## NSD1 – Histone-lysine N-methyltransferase, H3 lysine-36 specific in Homo sapiens

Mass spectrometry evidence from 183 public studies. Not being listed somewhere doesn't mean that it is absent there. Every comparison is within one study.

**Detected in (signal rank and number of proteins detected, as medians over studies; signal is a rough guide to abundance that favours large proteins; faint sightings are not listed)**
D283 Med cells | rank 610 of 9600 (1 study)
glomeruli | rank 260 of 790 (1 study)
embryoid bodies | rank 1200 of 7200 (1 study)
sweat | rank 490 of 940 (1 study)
NCI-H929 cells | rank 1900 of 8500 (1 study)
NALM-6 cells | rank 2100 of 8100 (1 study)
JJN-3 cells | rank 2200 of 8400 (1 study)
RC-K8 cells | rank 2100 of 7800 (1 study)
K029A cells | rank 2000 of 6300 (1 study)
soleus muscle | rank 2100 of 5800 (1 study)
BT-20 cells | rank 2500 of 8100 (1 study)
heart left ventricle | rank 1400 of 2500 (1 study)
LPS141 cells | rank 2300 of 6600 (1 study)
KBM-7 cells | rank 2400 of 7500 (1 study)
MDA-MB-468 cells | rank 2600 of 8200 (2 studies, 1900 to 3300)
foreskin fibroblasts | rank 2400 of 7200 (1 study)
SEM cells | rank 2800 of 8100 (1 study)
Flp-In T-REx 293 cells | rank 2800 of 8300 (1 study)
embryonic stem cells | rank 2800 of 8000 (4 studies, 1300 to 3100)
WM239A cells | rank 2600 of 7200 (1 study)
NCI-H2030 cells | rank 2500 of 6200 (1 study)
HEK293 Flp-In cells | rank 3000 of 8400 (1 study)
LS180 cells | rank 3600 of 11000 (1 study)
T-REx-293 cells | rank 3300 of 8900 (1 study)
Flp-In 293 cells | rank 3100 of 7700 (1 study)
1321N1 cells | rank 3700 of 11000 (1 study)
RKO cells | rank 3000 of 7000 (1 study)
gastric cancer cell lines | rank 3100 of 7500 (1 study)
LNCaP AI cells | rank 3100 of 6700 (1 study)
CD34+ hematopoietic stem/progenitor cells | rank 3200 of 7000 (1 study)
K562 cells | rank 3500 of 8200 (4 studies, 3300 to 5800)
HaCaT cells (Homo sapiens with Human alphaherpesvirus 1) | rank 3100 of 6600 (1 study)
mesenchymal stem cells | rank 3400 of 7500 (1 study)
HEK293T cells | rank 3300 of 7200 (15 studies, middle half 2600 to 4600)
Huh7 cells | rank 3800 of 9200 (2 studies, 3700 to 3900)
293T cells (Homo sapiens with Severe acute respiratory syndrome coronavirus 2) | rank 3400 of 7600 (1 study)
293T cells | rank 3500 of 7600 (1 study)
MCF7 cells | rank 3500 of 7600 (8 studies, middle half 2400 to 4200)
SK-N-BE(2) cells | rank 3100 of 6000 (1 study)
naive pluripotent stem cells | rank 2600 of 4300 (1 study)
induced pluripotent stem cells | rank 3600 of 7700 (10 studies, middle half 2700 to 3900)
HAP1 cells | rank 3500 of 7200 (6 studies, 1100 to 4400)
MD55A3 cells | rank 3600 of 7700 (1 study)
induced hepatocytes | rank 3100 of 5900 (1 study)
OCI-Ly1 cells | rank 3700 of 7900 (1 study)
SK-MEL-2 cells | rank 3300 of 6600 (1 study)
Huh7 cells (Homo sapiens with Severe acute respiratory syndrome coronavirus 2) | rank 3700 of 7600 (1 study)
CD4+ T cells | rank 3800 of 7700 (1 study)
SK-MEL-28 cells | rank 4500 of 11000 (1 study)
HEK293 cells | rank 3800 of 7700 (10 studies, middle half 3200 to 4200)
HaCaT cells | rank 3800 of 7500 (2 studies, 2200 to 5400)
T47D cells | rank 3300 of 5600 (1 study)
MAST109 cells | rank 4200 of 8700 (1 study)
KCNR cells | rank 4200 of 8700 (1 study)
MCF10A cells | rank 3300 of 5600 (1 study)
U2OS cells | rank 3500 of 6100 (2 studies, 2900 to 4100)
SK-BR-3 cells | rank 3400 of 5600 (1 study)
Mast97 cells | rank 4200 of 8700 (1 study)
TIG-3 cells | rank 3700 of 6700 (1 study)
SH-SY5Y cells | rank 4400 of 9000 (4 studies, 2900 to 5300)
A549 cells | rank 3900 of 6900 (5 studies, 2700 to 5300)
trophectoderm-like cells | rank 4400 of 8600 (1 study)
HT-29 cells | rank 4200 of 8000 (2 studies, 2200 to 6200)
MDA-MB-231-LM2 cells | rank 3600 of 5600 (1 study)
HCT116 cells | rank 4500 of 8500 (6 studies, 1700 to 5700)
colorectal tumor | rank 4900 of 10000 (1 study)
iPSC-derived cardiomyocytes | rank 5200 of 11000 (1 study)
MEL202 R625G-DEG cells | rank 4500 of 7900 (1 study)
GP2d cells | rank 4000 of 6200 (1 study)
SUM159PT cells | rank 4000 of 6000 (2 studies, 3600 to 4400)
iPSC-derived neural cells | rank 4700 of 8300 (1 study)
VCaP cells | rank 4400 of 7100 (1 study)
A549 cells (Homo sapiens with Influenza A virus) | rank 4800 of 8600 (1 study)
pluripotent stem cells | rank 3900 of 5600 (1 study)
urothelial cells | rank 4600 of 7500 (1 study)
renal proximal tubular epithelial cells (Homo sapiens with BK polyomavirus) | rank 4700 of 7500 (1 study)
peripheral blood mononuclear cells | rank 4300 of 6300 (1 study)
induced neurons | rank 4800 of 7800 (2 studies, 3200 to 6400)
Merkel cell carcinoma xenograft tumor (Homo sapiens with Mus musculus) | rank 5600 of 11000 (1 study)
Ishikawa cells | rank 4500 of 6800 (1 study)
urothelial cells (Homo sapiens with BK polyomavirus) | rank 4700 of 7500 (1 study)
renal proximal tubular epithelial cells | rank 4700 of 7500 (1 study)
cancer cell lines | rank 4700 of 7300 (1 study)
MCF7 and T47D cells | rank 4700 of 7400 (1 study)
cultured breast cell line | rank 4600 of 6900 (1 study)
OVCAR-8 cells | rank 4500 of 6600 (1 study)
SNU-C5 cells (Homo sapiens with Escherichia coli) | rank 5300 of 9100 (1 study)
HT-1080 cells | rank 5100 of 8200 (1 study)
HMC3 cells | rank 5100 of 8100 (2 studies, 4500 to 5600)
BT-474 cells | rank 5000 of 7700 (2 studies, 3200 to 6800)
T-ALL cells | rank 4900 of 7500 (1 study)
SNU-C5 cells | rank 5100 of 8000 (1 study)
hESC-derived organoids | rank 5000 of 7200 (1 study)
PANC-1 cells | rank 5600 of 8600 (1 study)
prostate cancer cells | rank 5600 of 8400 (2 studies, 4500 to 6700)
LP-1 cells | rank 5500 of 8100 (1 study)
lentoid bodies | rank 5900 of 8700 (1 study)
head and neck squamous cell carcinoma tumor | rank 6200 of 9200 (1 study)

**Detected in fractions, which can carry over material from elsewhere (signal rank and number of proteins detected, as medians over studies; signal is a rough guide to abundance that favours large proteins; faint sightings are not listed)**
Huh7 cells, nucleus | rank 360 of 4200 (1 study)
HEK293 cells, chromatin | rank 730 of 4500 (1 study)
RPE1 cells, chromatin | rank 1100 of 4600 (1 study)

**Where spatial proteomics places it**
nucleus | NCI-H1568 cells, NCI-H1975 cells, NCI-H2009 cells, NCI-H727 cells, HEK293 cells

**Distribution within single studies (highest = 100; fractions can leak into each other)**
autonomic ganglia cancer cell lines 100, bone cancer cell lines 86, endometrium cancer cell lines 75, esophagus cancer cell lines 71, down to biliary tract cancer cell lines 38
LCC2 cells 100, HCC1954 cells 98, MCF7 cells 85, SK-BR-3 cells 74, down to HCC1569 cells 54
MCF7 cells 100, MDA-MB-157 cells 76, SUM149PT cells 76, HCC1143 cells 74, down to CAL-51 cells 39
induced pluripotent stem cells 100, embryoid bodies 72, foreskin fibroblasts 39
induced pluripotent stem cells 100, HT-29 cells 47, RKO cells 31
HEK293T cells 100, U2OS cells 66, HCT116 cells 64, RPE1 cells 49
fractions of neural stem cells: nucleus 100, cytosol 44, whole 41
fractions of HEK293T cells: SEC61b-positive ER membrane vesicles 100, microsomes 80, whole 48

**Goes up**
angular gyrus of human brain, sarkosyl-insoluble fraction; Alzheimer's disease vs age-matched controls: 1.6x (n=44)
primary B cells isolated from human peripheral blood and cultured; EBV infection (2 days) vs uninfected: 1.5x (n=3)
primary B cells isolated from human peripheral blood and cultured; EBV infection (4 days) vs uninfected: 1.9x (n=3)
primary B cells isolated from human peripheral blood and cultured; EBV infection (7 days) vs uninfected: 1.8x (n=3)
primary B cells isolated from human peripheral blood and cultured; EBV infection (14 days) vs uninfected: 1.5x (n=3)
primary B cells isolated from human peripheral blood and cultured; EBV infection (28 days) vs uninfected: 1.5x (n=3)
cultured human cardiac endothelial cells; interferon gamma vs untreated: quantified only in Cardiac IFNγ (n=3)
crude chromatin fraction of human HEK293 cells; heat shock vs control: 3.3x (n=3)
crude chromatin fraction of human HEK293 cells; heat shock followed by recovery vs control: 2.5x (n=3)
human HEK293T cells; chronic heat stress 39 °C for 1 day vs 37 °C, wild type: 1.5x (n=3)
human HEK293T cells; chronic heat stress 39 °C for 4 days vs 37 °C, wild type: 1.6x (n=3)
human HEK293T cells; cPDS vs untreated: 1.7x (n=5)
human HFFF-TERT fibroblasts; MG132 (from 2 h after infection) vs no MG132, in vaccinia virus infection at 12 h: 1.7x (n=3)
human induced pluripotent stem cells 201B7 vs human dermal fibroblasts HDF1388 in culture; iPSC 201B7 vs parental dermal fibroblasts: 2.3x (n=3)
human NCI-H2030 lung cancer cells; CDS2 knockout vs control sgRNA: 1.7x (n=4)
human induced pluripotent stem cell-derived retinal pigment epithelium monolayers; 48 h after enzymatic dissociation vs undissociated monolayer: 1.5x (n=3)

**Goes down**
human Calu-3 cells; SARS-CoV-2 infection (24 h) vs mock: 1.4x (n=3)
10-week cortical organoids differentiated from human induced pluripotent stem cells vs human induced pluripotent stem cells (UCLiOO017-A-1 line); cortical organoids (IDMA medium) vs undifferentiated iPSCs: quantified only in iPSC (n=3)
cultured human cells; covalent PIN1 inhibitor CL41 vs DMSO: 1.3x (n=2)
embryoid bodies differentiated from human hi12 iPSCs vs human hi12 induced pluripotent stem cells; embryoid bodies vs iPSCs: 1.4x (n=3)
embryoid bodies differentiated from human H9 embryonic stem cells vs human H9 embryonic stem cells; embryoid body differentiation vs undifferentiated stem cells: 1.4x (n=3)
embryoid bodies differentiated from human HS980 embryonic stem cells vs human HS980 embryonic stem cells; embryoid body differentiation vs undifferentiated stem cells: 1.4x (n=3)
human HCT116 cells with auxin-inducible degron-tagged UPF1; auxin-induced UPF1 depletion (24 h) vs DMSO: 1.5x (n=4)
human HEK293 cells grown on galactose medium; HA-tagged Orf9b expression vs mock, in TOM70 knockdown cells: quantified only in KD mock (n=4)
human HEK293 cells; cycloheximide (100 µg/ml, 24 h) vs DMSO: 1.4x (n=3)
human HEK293 cells; CC-885 (1 µM, 24 h) vs DMSO: 1.3x (n=3)
human HEK293 cells; SDHA knockout vs control: 1.8x (n=3)
human HEK293 wild-type cells; hypoxia (1% O2, 1 week) vs normoxia (21% O2): 2.2x (n=3)
NP-40-insoluble fraction of human IMR90 lung fibroblasts; replicative senescent vs proliferative, both ATP-supplemented: 1.9x (n=4)
proliferative early-passage human IMR90 lung fibroblasts; Inflachromene (5 days) vs untreated: 1.9x (n=3)
human hiPSC-derived Ngn2-induced neurons vs human hiPSCs; Ngn2-induced neurons (18 days) vs hiPSCs: 4.2x (n=2)
H9 human embryonic stem cells differentiating into induced neurons by NGN2 induction; day 1 vs day 0 of neuronal differentiation: 1.3x (n=2)
H9 human embryonic stem cells differentiating into induced neurons by NGN2 induction; day 2 vs day 0 of neuronal differentiation: 1.8x (n=2)
H9 human embryonic stem cells differentiating into induced neurons by NGN2 induction; day 4 vs day 0 of neuronal differentiation: 2.2x (n=2)
H9 human embryonic stem cells differentiating into induced neurons by NGN2 induction; day 6 vs day 0 of neuronal differentiation: 2.8x (n=2); this study has 3 more such comparisons
human iPSC-derived cells carrying doxycycline-inducible NGN2, cultured feeder-free; day 7 of neuronal induction vs undifferentiated iPSCs: 4.9x (n=3)
human iPSC-derived cells carrying doxycycline-inducible NGN2, cultured feeder-free; day 14 of neuronal induction vs undifferentiated iPSCs: 4.2x (n=3)
human iPSC-derived cardiomyocytes; day 60 vs day 5 of maturation, cTnC D65A mutant: 9x (n=3)
human iPSC-derived endothelial cells vs human induced pluripotent stem cells; iPSC-derived endothelial cells (day 21) vs undifferentiated iPSCs: 2.8x (n=3)
human induced pluripotent stem cells differentiated into keratinocytes in culture; day 17 of differentiation vs day 0: 2.7x (n=5)
human KOLF2.1J iPSCs differentiated into neurons in culture; day 7 of neuronal differentiation vs undifferentiated iPSCs: 2.7x (n=5)
human KOLF2.1J iPSCs differentiated into neurons in culture; day 10 of neuronal differentiation vs undifferentiated iPSCs: 4.4x (n=5)
human KOLF2.1J iPSCs differentiated into neurons in culture; day 14 of neuronal differentiation vs undifferentiated iPSCs: 5.2x (n=5)
human KOLF2.1J iPSCs differentiated into neurons in culture; day 21 of neuronal differentiation vs undifferentiated iPSCs: 4.3x (n=5)
human KOLF2.1J iPSCs differentiated into neurons in culture; day 28 of neuronal differentiation vs undifferentiated iPSCs: 5.3x (n=5)
human NGN3-inducible iPSC-derived neurons (NGN3m line) differentiated in culture; day 5 vs day 0 of doxycycline-induced NGN3 differentiation: 2x (n=3)
human Ff-I01 iPSCs differentiated into hepatocyte-like cells in 2D culture; day 13 of differentiation vs day 0 iPSCs: 1.6x (n=3)
human Ff-I01 iPSCs differentiated into hepatocyte-like cells in 2D culture; day 17 of differentiation vs day 0 iPSCs: 2.8x (n=2)
human Ff-I01 iPSCs differentiated into hepatocyte-like cells in 2D culture; day 21 of differentiation vs day 0 iPSCs: 3.7x (n=3)
human MCF7 breast cancer cells; STARD7 shRNA knockdown vs control shRNA: 1.8x (n=3)
human MCF7 breast cancer cells; tamoxifen-resistant (TAMR) vs parental, both serum-starved and unstimulated: 1.7x (n=3)
human MDA-MB-231 breast cancer cells; palbociclib (7 days) vs DMSO, in serum-containing medium: 1.4x (n=2)
human MM.1S multiple myeloma cells; E14 (1 µM, 18 h) vs DMSO: 2.4x (n=4)
human NCI-H1944 lung adenocarcinoma cells; IFN-γ (48 h) vs no IFN-γ, both with negative control siRNA: 1.5x (n=3)
human NCI-H660 cells; compound T (48 h) vs DMSO: 1.6x (n=3)
human OMM2.5 uveal melanoma cells expressing Cas9 with a doxycycline-inducible CDS2 sgRNA; doxycycline-induced CDS2 knockout vs DMSO vehicle: 1.5x (n=3)
human OV231 ovarian cancer cells; wheldone (1 µM, 24 h) vs DMSO: 1.7x (n=3)
human PANC-1 pancreatic cancer cells; RMC-7977 (168 h) vs DMSO: 1.6x (n=3)
human PaTu-8902 pancreatic cancer cells; 5 uM brequinar (7 days) vs DMSO: 1.4x (n=3)
human PaTu-8988T pancreatic cancer cells; 5 uM brequinar (24 h) vs DMSO: 2.1x (n=3)
human PC3 cells; compound T (48 h) vs DMSO: 2.3x (n=3)
human SW620 colorectal adenocarcinoma cells vs human SW480 colorectal adenocarcinoma cells; SW620 vs SW480 cells: 1.3x (n=3)
human THP-1 monocytic cells; 40 nM bis-HTE-dd-cGAMP for 18 h vs untreated: 1.7x (n=4)
human naive pluripotent stem cells differentiated in 2D culture toward trophectoderm; 2% DMSO vs N2B27 medium without DMSO: 1.8x

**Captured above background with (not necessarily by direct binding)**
BioID proximity-labeling pull-downs from human Flp-In T-REx 293 cells; BirA-ADAR1 p110 EAA mutant vs BirA-GFP, both poly(I:C) treated: quantified only in p110 EAA poly(I:C) (n=3)
anti-IGF2BP3 or control IgG immunoprecipitates from human HCT116 cells; anti-IGF2BP3 pull-down vs control IgG, tunicamycin: quantified only in IGF2BP3 tunicamycin (n=3)
anti-IGF2BP3 or control IgG immunoprecipitates from human HCT116 cells; anti-IGF2BP3 pull-down with RNase wash vs control IgG, DMSO vehicle: quantified only in IGF2BP3 DMSO RNase (n=3)
streptavidin pull-downs from human HEK293 cells; BirA*Flag-tLT330 pull-down vs BirA*Flag alone: 4.1x (n=3)
streptavidin pull-downs from human HEK293 cells; tLT330-BirA*Flag pull-down vs BirA*Flag alone: 6.8x (n=3)
GFP-Trap pull-downs from nuclear-enriched extracts of human HEK293 Flp-In T-REx cells; eGFP-FAN1 pull-down vs parental cells without GFP-FAN1: 2.9x (n=4)
human 293T cells; organic solvent extraction followed by Ti4+-IMAC capture vs total cell lysate: quantified only in Ti4+-IMAC capture (n=3)
streptavidin pull-downs from human 293T cells expressing TurboID; TurboID-FOXI1 pull-down vs TurboID alone: quantified only in FOXI1 bait (n=3)
BioID streptavidin pull-downs from human HEK293T cells; TRMT112-BirA* pull-down vs BirA* alone: 19x (n=5)
BioID streptavidin pull-downs from human HEK293T cells; TRMT112-BirA* pull-down vs eGFP-BirA*: 8.5x (n=5)
streptavidin pull-downs of biotinylated proteins from human HEK293T cells expressing miniTurbo fusions; MAFG miniTurbo pull-down (DMSO) vs NLS-miniTurbo control: 31x (n=2)
streptavidin pull-downs of biotinylated proteins from human HEK293T cells expressing miniTurbo fusions; ZNF746 miniTurbo pull-down (DMSO) vs NLS-miniTurbo control: 3.6x (n=3)
streptavidin pull-downs of biotinylated proteins from live human HEK293T cells expressing APEX2 constructs; APEX2-lamin A fusion vs free APEX2: 2.1x (n=4)
streptavidin pull-downs after antibody-targeted ProtA-Turbo biotinylation in human MCF7 cells; H3K9me3-targeted ProtA-Turbo vs IgG-targeted control: 16x (n=3)
His6-tagged bait pull-downs on m-IMAC columns from human MCF-7 cell lysate; His6-Max pull-down vs His6-GFP control pull-down: 4.2x (n=3, technical repeats)
streptavidin pull-downs of biotinylated proteins from human MRC-5/hTERT lung fibroblasts expressing TurboID fusions; IRF9-TurboID vs TurboID-GFP, both with IFN-α2 for 20 min: quantified only in IRF9 20 min (n=3)
streptavidin pull-downs of biotinylated proteins from human MRC-5/hTERT lung fibroblasts expressing TurboID fusions; IRF9-TurboID vs TurboID-GFP, both with IFN-α2 for 120 min: quantified only in IRF9 120 min (n=3)
neutravidin pull-downs of biotinylated proteins from human NB4 cells expressing BirA ligase; C/EBPα p42-BirA vs BirA alone: 5.6x (n=8)
neutravidin pull-downs of biotinylated proteins from human NB4 cells expressing BirA ligase; C/EBPα p30-BirA vs BirA alone: 4.9x (n=4)
human NCI-H69 small cell lung cancer cells; EZH2 ProtA-TurboID vs IgG control, after DMSO: 2.7x (n=3)
streptavidin pull-downs after antibody-targeted ProtA-Turbo biotinylation in human U937 cells; H3K9me3-targeted ProtA-Turbo vs IgG-targeted control: 87x (n=3)
RIME chromatin pull-downs from human VCaP cells; SUMO2/3 pull-down vs IgG control pull-down, vehicle-treated: quantified only in SUMO DMSO vehicle (n=3)

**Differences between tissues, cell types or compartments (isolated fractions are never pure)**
Homo sapiens; fibroblasts vs iPSCs: 2.5x lower (n=3)
Homo sapiens; foreskin fibroblasts vs H9 embryonic stem cells: 1.5x lower (n=3)
Homo sapiens; foreskin fibroblasts vs HS980 embryonic stem cells: 1.5x lower (n=3)
Homo sapiens HEK293F cells; nuclear fraction vs cytoplasmic fraction: quantified only in nucleus input (n=4)
human HEK293T cells expressing cleavable epitope-tagged SEC61b; microsomes vs cell lysate: 1.6x higher (n=3)
Homo sapiens; HT-29 cells vs iPSCs: 2.1x lower (n=3)
human neural stem cells; nucleus vs whole cell input: 2.4x higher (n=4)
human neural stem cells; nucleus vs cytosol: 2.3x higher (n=4)
Homo sapiens; RKO cells vs iPSCs: 3.2x lower (n=3)

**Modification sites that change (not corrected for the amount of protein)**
K1480 acetylation (Q96L73): human HAP1 cells; HDAC3 knockout with catalytically inactive HDAC3 vs wild type: 1.6x higher (n=3)
K1580 acetylation (Q96L73): human HAP1 cells; HDAC3 knockout with catalytically inactive HDAC3 vs wild type: 1.7x higher (n=3)
K2506 acetylation (Q96L73): human HAP1 cells; HDAC3 knockout with catalytically inactive HDAC3 vs wild type: 1.7x higher (n=3)
S1243 phosphorylation (Q96L73): human pancreatic ductal adenocarcinoma cells; copanlisib (24 h) vs vehicle control (24 h): 2.1x lower (n=3)
S1243 phosphorylation (Q96L73): human pancreatic ductal adenocarcinoma cells; copanlisib plus subasumstat (24 h) vs vehicle control (24 h): 2.2x lower (n=3)
S135 phosphorylation (Q96L73): human pancreatic ductal adenocarcinoma cells; copanlisib plus subasumstat (24 h) vs vehicle control (24 h): 1.6x lower (n=3)
S1599 phosphorylation (Q96L73): human BT-474 cells; 10% serum (10 min) vs untreated: 8.7x lower (n=4)
S224 phosphorylation (Q96L73): human DLD-1 cells; 10% serum (10 min) vs untreated: 2x higher (n=4)
S2369 phosphorylation (Q96L73): human BL-2 Burkitt lymphoma cells; 30 min anti-IgM stimulation vs unstimulated, both with DMSO solvent: 1.3x lower (n=2)
S2369 phosphorylation (Q96L73): human ML-1 cells; 10% serum (10 min) vs untreated: 3.4x higher (n=4)
S2369 phosphorylation (Q96L73): human pluripotent stem cells differentiating into cerebral organoids; 4 days vs 0 min of differentiation: 1.4x lower (n=4)
S2369 phosphorylation (Q96L73): human pluripotent stem cells differentiating into cerebral organoids; 8 days vs 0 min of differentiation: 1.6x lower (n=4)
S2369 phosphorylation (Q96L73): human SW-480 colorectal adenocarcinoma cells; LB-100 (4 µM, 12 h) vs untreated: 1.8x lower (n=4)
S2397 phosphorylation (Q96L73): human HaCaT cells; 10% serum (10 min) vs untreated: 9.9x lower (n=4)
S2397 phosphorylation (Q96L73): human HCT116 cells; Salmonella infection (30 min) vs uninfected: 1.9x lower (n=3)
S2471 phosphorylation (Q96L73): human 5637 bladder cancer cells; hypoxia and glucose deprivation vs normoxia and glucose-replete: quantified only in 5637 normoxia (n=3)
S2471 phosphorylation (Q96L73): human BL-2 Burkitt lymphoma cells; 30 min anti-IgM stimulation vs unstimulated, both with DMSO solvent: 1.4x lower (n=2)
S2471 phosphorylation (Q96L73): human DLD-1 cells; 10% serum (10 min) vs untreated: 1.5x lower (n=4)
S2471 phosphorylation (Q96L73): human OVCAR5 ovarian cancer cells; cisplatin for 24 h vs untreated, V5 control cells: 3.2x higher (n=4)
S2471 phosphorylation (Q96L73): differentiated human SGBS adipocytes at day 12; 2 µM rosiglitazone vs solvent control: 1.7x higher (n=4)
S483 phosphorylation (Q96L73): human OVCAR5 ovarian cancer cells; cisplatin for 24 h vs untreated, V5 control cells: 1.8x higher (n=4)
S483 phosphorylation (Q96L73): human OVCAR5 ovarian cancer cells; cisplatin for 24 h vs untreated, V5-CT45 cells: 1.7x higher (n=4)
S483 phosphorylation (Q96L73): human SW-480 colorectal adenocarcinoma cells; LB-100 (4 µM, 12 h) vs untreated: 1.6x lower (n=4)
S483 and/or S486 phosphorylation (Q96L73): human A549-ACE2 cells; SARS-CoV-2 infection (24 h) vs mock: 1.7x lower (n=3)
S486 phosphorylation (Q96L73): human OVCAR5 ovarian cancer cells; cisplatin for 24 h vs untreated, V5 control cells: 1.6x higher (n=4)
S486 phosphorylation (Q96L73): human OVCAR5 ovarian cancer cells; cisplatin for 24 h vs untreated, V5-CT45 cells: 1.5x higher (n=4)
S486 phosphorylation (Q96L73): human pluripotent stem cells differentiating into cerebral organoids; 8 days vs 0 min of differentiation: 1.5x lower (n=4)
S486 phosphorylation (Q96L73): human SW-480 colorectal adenocarcinoma cells; LB-100 (4 µM, 12 h) vs untreated: 2.5x lower (n=4)
S502 and/or S503 phosphorylation (Q96L73): human OVCAR-8 ovarian cancer cells; brigatinib (2.5 µM, 24 h) vs untreated: 2.1x lower (n=3)
S503 phosphorylation (Q96L73): human PANC-1 pancreatic carcinoma cells; vvDD-IL2 vaccinia virus infection vs mock: 1.7x higher (n=4)
S731 phosphorylation (Q96L73): human pancreatic ductal adenocarcinoma cells; copanlisib plus subasumstat (24 h) vs vehicle control (24 h): 1.6x lower (n=3)
S752 phosphorylation (Q96L73): human A549 cells; HBSS starvation (1 h) vs fed DMEM: 1.9x lower (n=6)
S752 phosphorylation (Q96L73): human BT-474 cells; 10% serum (10 min) vs untreated: 3.8x higher (n=4)
S760 phosphorylation (Q96L73): human HaCaT cells; 10% serum (10 min) vs untreated: 35x higher (n=4)
S822 phosphorylation (Q96L73): human BL-2 Burkitt lymphoma cells; 30 min anti-IgM stimulation vs unstimulated, both with DMSO solvent: 2.1x lower (n=2)
S822 phosphorylation (Q96L73): human HCT116 cells; Salmonella infection (30 min) vs uninfected: 2.8x lower (n=3)
S822 phosphorylation (Q96L73): human HCT116 cells; Salmonella infection (2 h) vs uninfected: 2.3x lower (n=3)
S822 phosphorylation (Q96L73): human OVCAR5 ovarian cancer cells; cisplatin for 24 h vs untreated, V5-CT45 cells: 2.1x lower (n=4)
S822 phosphorylation (Q96L73): human PANC-1 pancreatic carcinoma cells; vvDD-IL2 vaccinia virus infection vs mock: 1.7x lower (n=4)
S822 phosphorylation (Q96L73): human pancreatic ductal adenocarcinoma cells; copanlisib (24 h) vs vehicle control (24 h): 2.3x lower (n=3)
S822 phosphorylation (Q96L73): human pancreatic ductal adenocarcinoma cells; copanlisib plus subasumstat (24 h) vs vehicle control (24 h): 1.8x lower (n=3)
S822 phosphorylation (Q96L73): human pluripotent stem cells differentiating into cerebral organoids; 4 days vs 0 min of differentiation: 1.5x lower (n=4)
S822 phosphorylation (Q96L73): human pluripotent stem cells differentiating into cerebral organoids; 8 days vs 0 min of differentiation: 1.7x lower (n=4)
S935 phosphorylation (Q96L73): human BT-474 cells; 10% serum (10 min) vs untreated: 15x lower (n=4)
S935 phosphorylation (Q96L73): human MIA PaCa-2 cells; 10% serum (10 min) vs untreated: 57x lower (n=4)
S938 phosphorylation (Q96L73): human BL-2 Burkitt lymphoma cells; 30 min anti-IgM stimulation vs unstimulated, both with DMSO solvent: 1.7x lower (n=2)
S938 phosphorylation (Q96L73): human MIA PaCa-2 cells; 10% serum (10 min) vs untreated: 6.5x higher (n=4)
S938 phosphorylation (Q96L73): human pancreatic ductal adenocarcinoma cells; copanlisib plus subasumstat (24 h) vs vehicle control (24 h): 1.6x lower (n=3)
S948 phosphorylation (Q96L73): human PANC-1 pancreatic carcinoma cells; vvDD-IL2 vaccinia virus infection vs mock: 1.4x lower (n=4)
S948 phosphorylation (Q96L73): human pancreatic ductal adenocarcinoma cells; copanlisib (24 h) vs vehicle control (24 h): 1.6x lower (n=3)
T2476 phosphorylation (Q96L73): human pluripotent stem cells differentiating into cerebral organoids; 8 days vs 0 min of differentiation: 1.5x lower (n=4)
T2612 phosphorylation (Q96L73): human DLD-1 cells; 10% serum (10 min) vs untreated: 11x lower (n=4)